**PBRM1 (Polybromo 1) in Bos taurus [E1BNH8]**

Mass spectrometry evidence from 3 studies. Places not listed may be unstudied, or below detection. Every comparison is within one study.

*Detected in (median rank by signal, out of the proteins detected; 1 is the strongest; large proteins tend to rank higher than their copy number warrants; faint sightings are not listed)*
MDBK cells (Bos taurus with Caprine alphaherpesvirus 1): #2100 of 3100 (1 study)
arcuate nucleus: #2500 of 4300 (1 study)
testis: #2900 of 4400 (1 study)